## Arabidopsis thaliana At5g19860, Uncharacterized protein

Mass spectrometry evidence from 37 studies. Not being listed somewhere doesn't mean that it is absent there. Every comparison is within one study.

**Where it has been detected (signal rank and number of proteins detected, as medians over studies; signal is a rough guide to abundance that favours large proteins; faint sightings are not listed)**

* seed	rank 370 of 4400 (2 studies, 190 to 540)
* dry seed	rank 610 of 2800 (1 study)
* root	rank 1100 of 5700 (6 studies, 240 to 3100)
* seedling	rank 1600 of 4100 (14 studies, middle half 1400 to 2000)
* leaf	rank 1600 of 2900 (8 studies, middle half 1300 to 1800)
* whole plant	rank 2100 of 4900 (3 studies, 1300 to 4800)
* shoot	rank 2400 of 6000 (3 studies, 1500 to 3500)
* seedling (Arabidopsis thaliana with Actinacidiphila cocklensis)	rank 1600 of 2400 (1 study)
* cultured cells	rank 2500 of 5100 (2 studies, 1600 to 3400)

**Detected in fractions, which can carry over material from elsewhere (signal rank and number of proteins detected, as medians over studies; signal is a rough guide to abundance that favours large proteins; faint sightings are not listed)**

* seed, monosomes	rank 470 of 6300 (1 study)
* seed, polysomes	rank 1500 of 6400 (1 study)

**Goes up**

* iron deficiency vs control [rosette leaves of hydroponically grown Arabidopsis thaliana Col-0 plants]: 1.6x (n=4)
* simultaneous copper and iron deficiency vs control [rosette leaves of hydroponically grown Arabidopsis thaliana Col-0 plants]: 1.7x (n=4)
* pNHP1 line vs wild type [leaves of 28-day-old Arabidopsis thaliana plants]: 1.7x (n=3)
* pNHP2 line vs wild type [leaves of 28-day-old Arabidopsis thaliana plants]: 1.7x (n=3)
* imbibed (48 h) vs after-ripened seeds, monosomal fraction [seeds of Arabidopsis thaliana accession Cvi-0]: 1.9x (n=3)
* Cvi-0 vs Col-0, imbibed seeds, monosomal fraction [seeds of Arabidopsis thaliana accession Cvi-0 vs seeds of Arabidopsis thaliana accession Col-0]: 3.7x (n=3)
* var1-1 mutant vs wild type, at 22 °C [whole Arabidopsis thaliana plants]: 1.5x (n=3)
* var1-1 mutant vs wild type, under cold stress at 12 °C [whole Arabidopsis thaliana plants]: 1.7x (n=3)
* carbon starvation vs control with carbon [Arabidopsis thaliana Col-0 plants]: 2.6x (n=4)
* carbon starvation vs control with carbon, in atg5 knockout [Arabidopsis thaliana plants]: 1.7x (n=4)
* carbon starvation vs control with carbon, in atg8 nine-gene mutant [Arabidopsis thaliana plants]: 1.7x (n=4)

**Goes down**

* phosphate vs phosphate-starved [Arabidopsis thaliana suspension cell cultures]: 2x (n=4)
* phosphite vs phosphate-starved [Arabidopsis thaliana suspension cell cultures]: 2.4x (n=4)
* G. diazotrophicus PAL5 volatiles (21 days) vs no volatiles [roots of Arabidopsis thaliana seedlings]: 2.1x (n=3)
* cold acclimation vs non-acclimated [apoplastic cell wall-associated proteins extracted with CaCl2 from rosettes of Arabidopsis thaliana accession Col-0]: 2.4x (n=4)
* gun1-101 clpc1 double mutant (20 days) vs wild type (11 days) [seedlings of Arabidopsis thaliana Col-0]: 1.6x (n=3)
* 96 h white light vs 0 h (etiolated) [whole seedlings of Arabidopsis thaliana Col-0 grown 3 days in the dark]: 1.7x (n=3)
* nitrogen starvation vs control with nitrogen, in atg8 nine-gene mutant [Arabidopsis thaliana plants]: 1.6x (n=4)